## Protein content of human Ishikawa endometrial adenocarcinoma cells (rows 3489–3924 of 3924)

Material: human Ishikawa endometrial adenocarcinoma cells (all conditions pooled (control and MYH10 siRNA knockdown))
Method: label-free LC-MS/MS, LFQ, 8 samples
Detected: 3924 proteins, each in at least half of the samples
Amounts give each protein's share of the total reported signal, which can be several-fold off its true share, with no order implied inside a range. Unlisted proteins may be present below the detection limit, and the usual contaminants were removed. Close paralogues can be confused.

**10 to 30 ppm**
AAK1 AP2-associated protein kinase 1 [Q2M2I8]
ABCD1 ATP-binding cassette sub-family D member 1 [P33897]
ABI2 Abl interactor 2 [Q9NYB9]
ADPGK ADP-dependent glucokinase [Q9BRR6]
ANAPC5 Anaphase-promoting complex subunit 5 [Q9UJX4]
ANKS1A Ankyrin repeat and SAM domain-containing protein 1A [Q92625]
ARAF Serine/threonine-protein kinase A-Raf [P10398]
ARAP1 Arf-GAP with Rho-GAP domain, ANK repeat and PH domain-containing protein 1 [Q96P48]
ARHGAP12 Rho GTPase-activating protein 12 [Q8IWW6]
ARHGEF5 Rho guanine nucleotide exchange factor 5 [Q12774]
ARNT Aryl hydrocarbon receptor nuclear translocator [P27540]
ARVCF Splicing regulator ARVCF [O00192]
ATG16L1 Autophagy-related protein 16-1 [Q676U5]
ATP13A3 Polyamine-transporting ATPase 13A3 [Q9H7F0]
ATP9A Probable phospholipid-transporting ATPase IIA [O75110]
BARGIN/SH3BP1 Bargin [Q6ZT62]
BCAS2 Pre-mRNA-splicing factor SPF27 [O75934]
BCL7C B-cell CLL/lymphoma 7 protein family member C [Q8WUZ0]
BRAT1 Integrator complex assembly factor BRAT1 [Q6PJG6]
BTAF1 TATA-binding protein-associated factor 172 [O14981]
CBR4 3-oxoacyl-[acyl-carrier-protein] reductase [Q8N4T8]
CDC23 Cell division cycle protein 23 homolog [Q9UJX2]
CDC42SE2 CDC42 small effector protein 2 [Q9NRR3]
CDCP1 CUB domain-containing protein 1 [Q9H5V8]
CHRAC1 Chromatin accessibility complex protein 1 [Q9NRG0]
CHTOP Chromatin target of PRMT1 protein [Q9Y3Y2]
CIP2A Protein CIP2A [Q8TCG1]
CNOT10 CCR4-NOT transcription complex subunit 10 [Q9H9A5]
COG1 Conserved oligomeric Golgi complex subunit 1 [Q8WTW3]
COG4 Conserved oligomeric Golgi complex subunit 4 [Q9H9E3]
COG5 Conserved oligomeric Golgi complex subunit 5 [Q9UP83]
COL1A1 Collagen alpha-1(I) chain [P02452]
COL6A2 Collagen alpha-2(VI) chain [P12110]
CROT Peroxisomal carnitine O-octanoyltransferase [Q9UKG9]
CSTF2T Cleavage stimulation factor subunit 2 tau variant [Q9H0L4]
CTSH Pro-cathepsin H [P09668]
CXorf38 Uncharacterized protein CXorf38 [Q8TB03]
CYP20A1 Cytochrome P450 20A1 [Q6UW02]
CYTH2/CYTH3 Cytohesin-2 [Q99418]
DDHD2 Triacylglycerol hydrolase DDHD2 [O94830]
DECR2 Peroxisomal 2,4-dienoyl-CoA reductase [(3E)-enoyl-CoA-producing] [Q9NUI1]
DIMT1 Dimethyladenosine transferase [Q9UNQ2]
DNAAF5 Dynein axonemal assembly factor 5 [Q86Y56]
DOCK9 Dedicator of cytokinesis protein 9 [Q9BZ29]
DR1 Protein Dr1 [Q01658]
DSC2/DSC3 Desmocollin-2 [Q02487]
ECT2 Protein ECT2 [Q9H8V3]
EED Polycomb protein EED [O75530]
EHMT1 Histone-lysine N-methyltransferase EHMT1 [Q9H9B1]
ENDOG Endonuclease G, mitochondrial [Q14249]
EPHB2 Ephrin type-B receptor 2 [P29323]
EPS8L1 Epidermal growth factor receptor kinase substrate 8-like protein 1 [Q8TE68]
ERBB2 Receptor tyrosine-protein kinase erbB-2 [P04626]
ERI3 ERI1 exoribonuclease 3 [O43414]
FAM177A1 Protein FAM177A1 [Q8N128]
FAM83D Protein FAM83D [Q9H4H8]
FASTKD5 FAST kinase domain-containing protein 5, mitochondrial [Q7L8L6]
FBXL18 F-box/LRR-repeat protein 18 [Q96ME1]
FBXO3 F-box only protein 3 [Q9UK99]
FKBP7 Peptidyl-prolyl cis-trans isomerase FKBP7 [Q9Y680]
FNTB Protein farnesyltransferase subunit beta [P49356]
FUT8 Alpha-(1,6)-fucosyltransferase [Q9BYC5]
GALNT1 Polypeptide N-acetylgalactosaminyltransferase 1 [Q10472]
GAN Gigaxonin [Q9H2C0]
GNL2 Nucleolar GTP-binding protein 2 [Q13823]
GOLGA5 Golgin subfamily A member 5 [Q8TBA6]
HDHD3 Haloacid dehalogenase-like hydrolase domain-containing protein 3 [Q9BSH5]
HEATR1 HEAT repeat-containing protein 1 [Q9H583]
HEATR5B HEAT repeat-containing protein 5B [Q9P2D3]
HELLS Lymphoid-specific helicase [Q9NRZ9]
INA Alpha-internexin [Q16352]
INTS4 Integrator complex subunit 4 [Q96HW7]
INTS8 Integrator complex subunit 8 [Q75QN2]
ISCA2 Iron-sulfur cluster assembly 2 homolog, mitochondrial [Q86U28]
KIF1A Kinesin-like protein KIF1A [Q12756]
KIF1C Kinesin-like protein KIF1C [O43896]
KLC4 Kinesin light chain 4 [Q9NSK0]
LAMA3 Laminin subunit alpha-3 [Q16787]
LAMB1 Laminin subunit beta-1 [P07942]
LIMD1 LIM domain-containing protein 1 [Q9UGP4]
LLGL1 Lethal(2) giant larvae protein homolog 1 [Q15334]
LPCAT3 Lysophospholipid acyltransferase 5 [Q6P1A2]
MANBA Beta-mannosidase [O00462]
MAP1B Microtubule-associated protein 1B [P46821]
MCAT Malonyl-CoA-acyl carrier protein transacylase, mitochondrial [Q8IVS2]
MED17 Mediator of RNA polymerase II transcription subunit 17 [Q9NVC6]
MED20 Mediator of RNA polymerase II transcription subunit 20 [Q9H944]
MED23 Mediator of RNA polymerase II transcription subunit 23 [Q9ULK4]
METTL16 RNA N(6)-adenosine-methyltransferase METTL16 [Q86W50]
MLF2 Myeloid leukemia factor 2 [Q15773]
MLST8 Target of rapamycin complex subunit LST8 [Q9BVC4]
MORC2 ATPase MORC2 [Q9Y6X9]
MPPED2 Metallophosphoesterase MPPED2 [Q15777]
MRPL12 Large ribosomal subunit protein bL12m [P52815]
MRPS14 Small ribosomal subunit protein uS14m [O60783]
MRPS28 Small ribosomal subunit protein bS1m [Q9Y2Q9]
MSH3 DNA mismatch repair protein Msh3 [P20585]
MTFP1 Mitochondrial fission process protein 1 [Q9UDX5]
MTMR2 Phosphatidylinositol-3,5-bisphosphate 3-phosphatase MTMR2 [Q13614]
MVB12A Multivesicular body subunit 12A [Q96EY5]
NCDN Neurochondrin [Q9UBB6]
NEU1 Sialidase-1 [Q99519]
NFIC Nuclear factor 1 C-type [P08651]
NFXL1 NF-X1-type zinc finger protein NFXL1 [Q6ZNB6]
NOC4L Nucleolar complex protein 4 homolog [Q9BVI4]
NSD2 Histone-lysine N-methyltransferase NSD2 [O96028]
NSUN4 5-cytosine rRNA methyltransferase NSUN4 [Q96CB9]
NUB1 NEDD8 ultimate buster 1 [Q9Y5A7]
OSBPL10 Oxysterol-binding protein-related protein 10 [Q9BXB5]
P4HTM Transmembrane prolyl 4-hydroxylase [Q9NXG6]
PAAF1 Proteasomal ATPase-associated factor 1 [Q9BRP4]
PBX1 Pre-B-cell leukemia transcription factor 1 [P40424]
PBXIP1 Pre-B-cell leukemia transcription factor-interacting protein 1 [Q96AQ6]
PDPK1/PDPK2P 3-phosphoinositide-dependent protein kinase 1 [O15530]
PEX19 Peroxisomal biogenesis factor 19 [P40855]
PHC3 Polyhomeotic-like protein 3 [Q8NDX5]
PHKB Phosphorylase b kinase regulatory subunit beta [Q93100]
PIGO GPI ethanolamine phosphate transferase 3, catalytic subunit [Q8TEQ8]
PIPSL Putative PIP5K1A and PSMD4-like protein [A2A3N6]
PLEKHG3 Pleckstrin homology domain-containing family G member 3 [A1L390]
PLK1 Serine/threonine-protein kinase PLK1 [P53350]
PLPP2 Phospholipid phosphatase 2 [O43688]
PNPLA6 Patatin-like phospholipase domain-containing protein 6 [Q8IY17]
POLA1 DNA polymerase alpha catalytic subunit [P09884]
POLE DNA polymerase epsilon catalytic subunit A [Q07864]
POLR1D DNA-directed RNA polymerases I and III subunit RPAC2 [P0DPB6]
POLR2G DNA-directed RNA polymerase II subunit RPB7 [P62487]
PPP6R1 Serine/threonine-protein phosphatase 6 regulatory subunit 1 [Q9UPN7]
PRSS8 Prostasin [Q16651]
PSEN1 Presenilin-1 [P49768]
PSME4 Proteasome activator complex subunit 4 [Q14997]
PSMF1 Proteasome inhibitor PI31 subunit [Q92530]
PTK2 Focal adhesion kinase 1 [Q05397]
PTPN2 Tyrosine-protein phosphatase non-receptor type 2 [P17706]
PUM2 Pumilio homolog 2 [Q8TB72]
PXMP4 Peroxisomal membrane protein 4 [Q9Y6I8]
QRSL1 Glutamyl-tRNA(Gln) amidotransferase subunit A, mitochondrial [Q9H0R6]
RABGAP1 Rab GTPase-activating protein 1 [Q9Y3P9]
RABGEF1 Rab5 GDP/GTP exchange factor [Q9UJ41]
RBM19 Probable RNA-binding protein 19 [Q9Y4C8]
RBM4B RNA-binding protein 4B [Q9BQ04]
REXO4 RNA exonuclease 4 [Q9GZR2]
RFX1 MHC class II regulatory factor RFX1 [P22670]
RIOX1 Ribosomal oxygenase 1 [Q9H6W3]
RIPK1 Receptor-interacting serine/threonine-protein kinase 1 [Q13546]
RMDN3 Regulator of microtubule dynamics protein 3 [Q96TC7]
RPL7L1 Ribosomal protein uL30-like [Q6DKI1]
RRP1 Ribosomal RNA processing protein 1 homolog A [P56182]
RRP15 RRP15-like protein [Q9Y3B9]
RYBP RING1 and YY1-binding protein [Q8N488]
SBNO1 Protein strawberry notch homolog 1 [A3KN83]
SEMA3A Semaphorin-3A [Q14563]
SENP3 Sentrin-specific protease 3 [Q9H4L4]
SFSWAP Splicing factor, suppressor of white-apricot homolog [Q12872]
SGPP1 Sphingosine-1-phosphate phosphatase 1 [Q9BX95]
SIGIRR Single Ig IL-1-related receptor [Q6IA17]
SLAIN2 SLAIN motif-containing protein 2 [Q9P270]
SLC25A20 Mitochondrial carnitine/acylcarnitine carrier protein [O43772]
SLC5A3 Sodium/myo-inositol cotransporter [P53794]
SMAP2 Stromal membrane-associated protein 2 [Q8WU79]
SPG21 Maspardin [Q9NZD8]
SPNS1 Protein spinster homolog 1 [Q9H2V7]
STAM Signal transducing adapter molecule 1 [Q92783]
SUGP1 SURP and G-patch domain-containing protein 1 [Q8IWZ8]
SVIL Supervillin [O95425]
SYTL1 Synaptotagmin-like protein 1 [Q8IYJ3]
TELO2 Telomere length regulation protein TEL2 homolog [Q9Y4R8]
TFIP11 Tuftelin-interacting protein 11 [Q9UBB9]
THOC7 THO complex subunit 7 [Q6I9Y2]
TIMM17B Mitochondrial import inner membrane translocase subunit Tim17-B [O60830]
TMEM192 Transmembrane protein 192 [Q8IY95]
TMPPE Transmembrane protein with metallophosphoesterase domain [Q6ZT21]
TMT1B Thiol S-methyltransferase TMT1B [Q6UX53]
TRMT2A tRNA (uracil-5-)-methyltransferase homolog A [Q8IZ69]
TSSC4 U5 small nuclear ribonucleoprotein TSSC4 [Q9Y5U2]
TTC5 Tetratricopeptide repeat protein 5 [Q8N0Z6]
TVP23C/TVP23B Golgi apparatus membrane protein TVP23 homolog C [Q96ET8]
UAP1 UDP-N-acetylhexosamine pyrophosphorylase [Q16222]
UBE2Q1 Ubiquitin-conjugating enzyme E2 Q1 [Q7Z7E8]
UBR2 E3 ubiquitin-protein ligase UBR2 [Q8IWV8]
VCPIP1 Deubiquitinating protein VCPIP1 [Q96JH7]
WAPL Wings apart-like protein homolog [Q7Z5K2]
WDFY1 WD repeat and FYVE domain-containing protein 1 [Q8IWB7]
WIZ Protein Wiz [O95785]
ZNF148 Zinc finger protein 148 [Q9UQR1]
ZNF598 E3 ubiquitin-protein ligase ZNF598 [Q86UK7]
ZNF638 Zinc finger protein 638 [Q14966]

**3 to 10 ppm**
ACP6 Lysophosphatidic acid phosphatase type 6 [Q9NPH0]
AKT2 RAC-beta serine/threonine-protein kinase [P31751]
AP1G2 AP-1 complex subunit gamma-like 2 [O75843]
AP3M2 AP-3 complex subunit mu-2 [P53677]
ARG2 Arginase-2, mitochondrial [P78540]
ARHGAP8 Rho GTPase-activating protein 8 [P85298]
ARL2BP ADP-ribosylation factor-like protein 2-binding protein [Q9Y2Y0]
ARL6 ADP-ribosylation factor-like protein 6 [Q9H0F7]
ARMC6 Armadillo repeat-containing protein 6 [Q6NXE6]
ARMC8 Armadillo repeat-containing protein 8 [Q8IUR7]
ATP6V0A2 V-type proton ATPase 116 kDa subunit a 2 [Q9Y487]
ATP6V1F V-type proton ATPase subunit F [Q16864]
BMP2K BMP-2-inducible protein kinase [Q9NSY1]
BMS1 Ribosome biogenesis protein BMS1 homolog [Q14692]
BRD3 Bromodomain-containing protein 3 [Q15059]
C1orf198 Uncharacterized protein C1orf198 [Q9H425]
C2orf49 Ashwin [Q9BVC5]
C5orf22 UPF0489 protein C5orf22 [Q49AR2]
CAMLG Guided entry of tail-anchored proteins factor CAMLG [P49069]
CCDC51 Mitochondrial potassium channel [Q96ER9]
CCDC9 Coiled-coil domain-containing protein 9 [Q9Y3X0]
CCDC97 Coiled-coil domain-containing protein 97 [Q96F63]
CDC16 Cell division cycle protein 16 homolog [Q13042]
CDC20 Cell division cycle protein 20 homolog [Q12834]
CDKAL1 Threonylcarbamoyladenosine tRNA methylthiotransferase [Q5VV42]
CEBPZ CCAAT/enhancer-binding protein zeta [Q03701]
CEP170B Centrosomal protein of 170 kDa protein B [Q9Y4F5]
CFAP298 Cilia- and flagella-associated protein 298 [P57076]
CHCHD2/CHCHD2P9 Coiled-coil-helix-coiled-coil-helix domain-containing protein 2 [Q9Y6H1]
CLGN Calmegin [O14967]
CNNM4/CNNM2 Metal transporter CNNM4 [Q6P4Q7]
CNOT6/CNOT6L CCR4-NOT transcription complex subunit 6 [Q9ULM6]
COQ3 Ubiquinone biosynthesis O-methyltransferase, mitochondrial [Q9NZJ6]
CPQ Carboxypeptidase Q [Q9Y646]
CREBBP/EP300 CREB-binding protein [Q92793]
CRNKL1 Crooked neck-like protein 1 [Q9BZJ0]
CTBS Di-N-acetylchitobiase [Q01459]
CYP1A1 Cytochrome P450 1A1 [P04798]
DAGLB Diacylglycerol lipase-beta [Q8NCG7]
DCAF1 DDB1- and CUL4-associated factor 1 [Q9Y4B6]
DDX11/DDX11L8/DDX12P ATP-dependent DNA helicase DDX11 [Q96FC9]
DENND10/DENND10P1 DENN domain-containing protein 10 [Q8TCE6]
DENND4C DENN domain-containing protein 4C [Q5VZ89]
DIABLO Diablo IAP-binding mitochondrial protein [Q9NR28]
DLG5 Disks large homolog 5 [Q8TDM6]
DPYD Dihydropyrimidine dehydrogenase [NADP(+)] [Q12882]
DTWD2 tRNA-uridine aminocarboxypropyltransferase 2 [Q8NBA8]
EHMT2 Histone-lysine N-methyltransferase EHMT2 [Q96KQ7]
ELMO3 Engulfment and cell motility protein 3 [Q96BJ8]
EMX2 Homeobox protein EMX2 [Q04743]
EPHB4/EPHB3 Ephrin type-B receptor 4 [P54760]
ERAP1 Endoplasmic reticulum aminopeptidase 1 [Q9NZ08]
ERBIN Erbin [Q96RT1]
ERCC2 General transcription and DNA repair factor IIH helicase subunit XPD [P18074]
ERCC6L DNA excision repair protein ERCC-6-like [Q2NKX8]
EXOC6B Exocyst complex component 6B [Q9Y2D4]
EYA4 Protein phosphatase EYA4 [O95677]
FAM20B Glycosaminoglycan xylosylkinase [O75063]
FASTKD2 FAST kinase domain-containing protein 2, mitochondrial [Q9NYY8]
FBXO4 F-box only protein 4 [Q9UKT5]
FKBP5 Peptidyl-prolyl cis-trans isomerase FKBP5 [Q13451]
FOXK2 Forkhead box protein K2 [Q01167]
FOXRED1 FAD-dependent oxidoreductase domain-containing protein 1 [Q96CU9]
FOXRED2 FAD-dependent oxidoreductase domain-containing protein 2 [Q8IWF2]
FRYL Protein furry homolog-like [O94915]
FXR2 RNA-binding protein FXR2 [P51116]
FYCO1 FYVE and coiled-coil domain-containing protein 1 [Q9BQS8]
GALNS N-acetylgalactosamine-6-sulfatase [P34059]
GCAT 2-amino-3-ketobutyrate coenzyme A ligase, mitochondrial [O75600]
GEMIN4 Gem-associated protein 4 [P57678]
GHDC GH3 domain-containing protein [Q8N2G8]
GINS3 DNA replication complex GINS protein PSF3 [Q9BRX5]
GPALPP1 GPALPP motifs-containing protein 1 [Q8IXQ4]
GTF2H2C/GTF2H2 General transcription factor IIH subunit 2-like protein [Q6P1K8]
GTF2H4 General transcription factor IIH subunit 4 [Q92759]
GTPBP10 GTP-binding protein 10 [A4D1E9]
HAUS8 HAUS augmin-like complex subunit 8 [Q9BT25]
HID1 Protein HID1 [Q8IV36]
HIRIP3 HIRA-interacting protein 3 [Q9BW71]
HOOK3 Protein Hook homolog 3 [Q86VS8]
IMPA2 Inositol monophosphatase 2 [O14732]
IMPACT Protein IMPACT [Q9P2X3]
INPP4B Inositol polyphosphate 4-phosphatase type II [O15327]
INTS1 Integrator complex subunit 1 [Q8N201]
INTS10 Integrator complex subunit 10 [Q9NVR2]
INTS5 Integrator complex subunit 5 [Q6P9B9]
ITFG1 T-cell immunomodulatory protein [Q8TB96]
ITSN2 Intersectin-2 [Q9NZM3]
IVNS1ABP Influenza virus NS1A-binding protein [Q9Y6Y0]
JPT2 Jupiter microtubule associated homolog 2 [Q9H910]
KAT7 Histone acetyltransferase KAT7 [O95251]
KIAA0319L Dyslexia-associated protein KIAA0319-like protein [Q8IZA0]
KIF15 Kinesin-like protein KIF15 [Q9NS87]
LAMTOR2 Ragulator complex protein LAMTOR2 [Q9Y2Q5]
LARP4B La-related protein 4B [Q92615]
LOX Protein-lysine 6-oxidase [P28300]
LPGAT1 Acyl-CoA:lysophosphatidylglycerol acyltransferase 1 [Q92604]
LRP1 Prolow-density lipoprotein receptor-related protein 1 [Q07954]
MAEA E3 ubiquitin-protein transferase MAEA [Q7L5Y9]
MAOB Amine oxidase [flavin-containing] B [P27338]
MECOM Histone-lysine N-methyltransferase MECOM [Q03112]
METTL26 Methyltransferase-like 26 [Q96S19]
METTL2A tRNA N(3)-cytidine methyltransferase METTL2A [Q96IZ6]
MICALL1 MICAL-like protein 1 [Q8N3F8]
MKLN1 Muskelin [Q9UL63]
MMTAG2 Multiple myeloma tumor-associated protein 2 [Q9BU76]
MPHOSPH8 M-phase phosphoprotein 8 [Q99549]
MPRIP Myosin phosphatase Rho-interacting protein [Q6WCQ1]
MPZL2 Myelin protein zero-like protein 2 [O60487]
MRE11 Double-strand break repair protein MRE11 [P49959]
MRM3 rRNA methyltransferase 3, mitochondrial [Q9HC36]
MYO19 Unconventional myosin-XIX [Q96H55]
NAGLU Alpha-N-acetylglucosaminidase [P54802]
NCAPH2 Condensin-2 complex subunit H2 [Q6IBW4]
NCK1 SH2/SH3 adapter protein NCK1 [P16333]
NCKIPSD NCK-interacting protein with SH3 domain [Q9NZQ3]
NDUFA4L2 NADH dehydrogenase [ubiquinone] 1 alpha subcomplex subunit 4-like 2 [Q9NRX3]
NECAP1 Adaptin ear-binding coat-associated protein 1 [Q8NC96]
NEMP1 Nuclear envelope integral membrane protein 1 [O14524]
NMNAT1 Nicotinamide/nicotinic acid mononucleotide adenylyltransferase 1 [Q9HAN9]
NPC1 NPC intracellular cholesterol transporter 1 [O15118]
NRF1 Nuclear respiratory factor 1 [Q16656]
NT5C 5'(3')-deoxyribonucleotidase, cytosolic type [Q8TCD5]
NTHL1 Endonuclease III-like protein 1 [P78549]
NUDT2 Bis(5'-nucleosyl)-tetraphosphatase [asymmetrical] [P50583]
OPLAH 5-oxoprolinase [O14841]
ORC5 Origin recognition complex subunit 5 [O43913]
OSBPL3 Oxysterol-binding protein-related protein 3 [Q9H4L5]
OTUD4 OTU domain-containing protein 4 [Q01804]
PACS1 Phosphofurin acidic cluster sorting protein 1 [Q6VY07]
PAK1IP1 p21-activated protein kinase-interacting protein 1 [Q9NWT1]
PARN Poly(A)-specific ribonuclease PARN [O95453]
PBX2 Pre-B-cell leukemia transcription factor 2 [P40425]
PDK3 [Pyruvate dehydrogenase (acetyl-transferring)] kinase isozyme 3, mitochondrial [Q15120]
PDZD8 PDZ domain-containing protein 8 [Q8NEN9]
PGGT1B Geranylgeranyl transferase type-1 subunit beta [P53609]
PHF14 PHD finger protein 14 [O94880]
PHF8 Histone lysine demethylase PHF8 [Q9UPP1]
PIK3R2 Phosphatidylinositol 3-kinase regulatory subunit beta [O00459]
PIK3R4 Phosphoinositide 3-kinase regulatory subunit 4 [Q99570]
PIP4K2A Phosphatidylinositol 5-phosphate 4-kinase type-2 alpha [P48426]
PKN1 Serine/threonine-protein kinase N1 [Q16512]
PLEKHA1 Pleckstrin homology domain-containing family A member 1 [Q9HB21]
POLA2 DNA polymerase alpha subunit B [Q14181]
POLB DNA polymerase beta [P06746]
POLE2 DNA polymerase epsilon subunit 2 [P56282]
PPHLN1 Periphilin-1 [Q8NEY8]
PRMT3 Protein arginine N-methyltransferase 3 [O60678]
PRODH Proline dehydrogenase 1, mitochondrial [O43272]
PSTPIP2 Proline-serine-threonine phosphatase-interacting protein 2 [Q9H939]
PTPN23 Tyrosine-protein phosphatase non-receptor type 23 [Q9H3S7]
PVR Poliovirus receptor [P15151]
Q6ZSR9 Uncharacterized protein FLJ45252
RAB27A Ras-related protein Rab-27A [P51159]
RAB38 Ras-related protein Rab-38 [P57729]
RAB4B Ras-related protein Rab-4B [P61018]
RAB8B Ras-related protein Rab-8B [Q92930]
RABL3 Rab-like protein 3 [Q5HYI8]
RABL6 Rab-like protein 6 [Q3YEC7]
RAF1 RAF proto-oncogene serine/threonine-protein kinase [P04049]
RAMAC/RAMACL RNA guanine-N7 methyltransferase activating subunit [Q9BTL3]
RBM28 RNA-binding protein 28 [Q9NW13]
RBM34 RNA-binding protein 34 [P42696]
RCL1 RNA 3'-terminal phosphate cyclase-like protein [Q9Y2P8]
RFX5 DNA-binding protein RFX5 [P48382]
RHOF Rho-related GTP-binding protein RhoF [Q9HBH0]
RIGI Antiviral innate immune response receptor RIG-I [O95786]
RINT1 RAD50-interacting protein 1 [Q6NUQ1]
RMDN2 Regulator of microtubule dynamics protein 2 [Q96LZ7]
RMND5A E3 ubiquitin-protein transferase RMND5A [Q9H871]
RNF113A E3 ubiquitin-protein ligase RNF113A [O15541]
RPAP1 RNA polymerase II-associated protein 1 [Q9BWH6]
RPTOR Regulatory-associated protein of mTOR [Q8N122]
RTN4IP1 NAD(P)H oxidoreductase RTN4IP1, mitochondrial [Q8WWV3]
S100A16 Protein S100-A16 [Q96FQ6]
SAMD1 Sterile alpha motif domain-containing protein 1 [Q6SPF0]
SCFD2 Sec1 family domain-containing protein 2 [Q8WU76]
SDR39U1 Epimerase family protein SDR39U1 [Q9NRG7]
SEL1L3 Protein sel-1 homolog 3 [Q68CR1]
SELENBP1 Methanethiol oxidase [Q13228]
SERPINB5 Serpin B5 [P36952]
SH3KBP1 SH3 domain-containing kinase-binding protein 1 [Q96B97]
SHROOM3 Protein Shroom3 [Q8TF72]
SLC1A4 Neutral amino acid transporter A [P43007]
SLC25A17 Peroxisomal membrane protein PMP34 [O43808]
SLC29A2 Equilibrative nucleoside transporter 2 [Q14542]
SLC30A9 Proton-coupled zinc antiporter SLC30A9, mitochondrial [Q6PML9]
SMARCA1 SWI/SNF-related matrix-associated actin-dependent regulator of chromatin subfamily A member 1 [P28370]
SMTN Smoothelin [P53814]
SNAP29 Synaptosomal-associated protein 29 [O95721]
SNX27 Sorting nexin-27 [Q96L92]
SOAT1 Sterol O-acyltransferase 1 [P35610]
SPAG1 Sperm-associated antigen 1 [Q07617]
SPATS2 Spermatogenesis-associated serine-rich protein 2 [Q86XZ4]
SRSF4 Serine/arginine-rich splicing factor 4 [Q08170]
ST14 Suppressor of tumorigenicity 14 protein [Q9Y5Y6]
STAG1 Cohesin subunit SA-1 [Q8WVM7]
STK38 Serine/threonine-protein kinase 38 [Q15208]
STK38L Serine/threonine-protein kinase 38-like [Q9Y2H1]
STON2 Stonin-2 [Q8WXE9]
SUDS3 Sin3 histone deacetylase corepressor complex component SDS3 [Q9H7L9]
SUZ12 Polycomb protein SUZ12 [Q15022]
TACC1 Transforming acidic coiled-coil-containing protein 1 [O75410]
TAOK2 Serine/threonine-protein kinase TAO2 [Q9UL54]
TASOR Protein TASOR [Q9UK61]
TBC1D13 TBC1 domain family member 13 [Q9NVG8]
TBC1D24 TBC1 domain family member 24 [Q9ULP9]
TCAF1 TRPM8 channel-associated factor 1 [Q9Y4C2]
TCEAL4/TCEAL2 Transcription elongation factor A protein-like 4 [Q96EI5]
TEAD1 Transcriptional enhancer factor TEF-1 [P28347]
TFDP1 Transcription factor Dp-1 [Q14186]
TJP3 Tight junction protein ZO-3 [O95049]
TOP3B DNA topoisomerase 3-beta-1 [O95985]
TRABD TraB domain-containing protein [Q9H4I3]
TRAPPC11 Trafficking protein particle complex subunit 11 [Q7Z392]
TRIM24 Transcription intermediary factor 1-alpha [O15164]
TRIM47 E3 ubiquitin-protein ligase TRIM47 [Q96LD4]
TRMT10A tRNA methyltransferase 10 homolog A [Q8TBZ6]
TRNT1 CCA tRNA nucleotidyltransferase 1, mitochondrial [Q96Q11]
TRPT1 tRNA 2'-phosphotransferase 1 [Q86TN4]
TSPAN9 Tetraspanin-9 [O75954]
TTC17 Tetratricopeptide repeat protein 17 [Q96AE7]
TTI2 TELO2-interacting protein 2 [Q6NXR4]
UBE4B Ubiquitin conjugation factor E4 B [O95155]
UGGT2 UDP-glucose:glycoprotein glucosyltransferase 2 [Q9NYU1]
USE1 Vesicle transport protein USE1 [Q9NZ43]
USP11 Ubiquitin carboxyl-terminal hydrolase 11 [P51784]
USP4 Ubiquitin carboxyl-terminal hydrolase 4 [Q13107]
UTP15 U3 small nucleolar RNA-associated protein 15 homolog [Q8TED0]
UTP4 U3 small nucleolar RNA-associated protein 4 homolog [Q969X6]
VARS2 Valine--tRNA ligase, mitochondrial [Q5ST30]
VPS26B Vacuolar protein sorting-associated protein 26B [Q4G0F5]
WDR41 WD repeat-containing protein 41 [Q9HAD4]
WDR44 WD repeat-containing protein 44 [Q5JSH3]
WDR70 WD repeat-containing protein 70 [Q9NW82]
WFS1 Wolframin [O76024]
WNT7A Protein Wnt-7a [O00755]
XPR1 Solute carrier family 53 member 1 [Q9UBH6]
XRCC4 DNA repair protein XRCC4 [Q13426]
XRN1 5'-3' exoribonuclease 1 [Q8IZH2]
ZFAND2B AN1-type zinc finger protein 2B [Q8WV99]
ZHX2 Zinc fingers and homeoboxes protein 2 [Q9Y6X8]
ZKSCAN1 Zinc finger protein with KRAB and SCAN domains 1 [P17029]
ZMIZ1/ZMIZ2 Zinc finger MIZ domain-containing protein 1 [Q9ULJ6]
ZMYM2 Zinc finger MYM-type protein 2 [Q9UBW7]
ZNF143 Zinc finger protein 143 [P52747]
ZNF30 Zinc finger protein 30 [P17039]
ZNF687 Zinc finger protein 687 [Q8N1G0]
ZNRF2 E3 ubiquitin-protein ligase ZNRF2 [Q8NHG8]